## Lipids detected in human cerebrospinal fluid from adults without neurological disease

Cerebrospinal fluid was taken by lumbar puncture from adults without infectious, inflammatory or other neurological disease and stored frozen in biobanks. These people served as healthy comparators in a study of myalgic encephalomyelitis/chronic fatigue syndrome and multiple sclerosis. Lipids were extracted with methanol and MTBE and measured by reversed-phase liquid chromatography–mass spectrometry in positive ion mode, which mainly captures phosphatidylcholines, sphingomyelins, triacylglycerols and cholesteryl esters.

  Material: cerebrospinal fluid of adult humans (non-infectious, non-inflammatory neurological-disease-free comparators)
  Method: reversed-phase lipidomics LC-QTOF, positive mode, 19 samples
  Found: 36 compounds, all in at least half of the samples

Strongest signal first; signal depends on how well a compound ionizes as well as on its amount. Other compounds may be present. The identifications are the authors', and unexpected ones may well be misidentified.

Rank	Name
1	PC 34:1
2	PC 36:4
3	PC 38:4
4	TG 52:2
5	TG 52:3
6	PC 32:0
7	Cholesterol
8	TG 48:1
9	TG 54:3
10	TG 54:4
11	TG 50:2
12	PC 34:2
13	PC 38:6
14	PC 36:1
15	SM 36:1;O2
16	SM 36:2;O2
17	TG 52:4
18	PC 30:0
19	TG 54:2
20	TG 48:2
21	TG 46:1
22	TG 54:5
23	TG 49:1
24	PC 36:2
25	CE 18:2
26	PC P-34:0 or PC O-34:1
27	PC 32:1
28	PC 38:5
29	TG 52:1
30	SM 42:2
31	PC 36:3
32	TG 49:2
33	TG 56:2
34	TG 51:2
35	DG 36:2
36	TG 60:2

Phosphatidylcholines lead the list, with PC 34:1, PC 36:4 and PC 38:4 strongest, followed by a broad set of triacylglycerols and a few sphingomyelins; this is the kind of lipoprotein-borne lipid mix expected in cerebrospinal fluid. Signal strength in positive mode differs greatly between lipid classes, so free cholesterol in particular ionizes poorly and ranks lower than its true abundance, and comparisons are most meaningful within a class.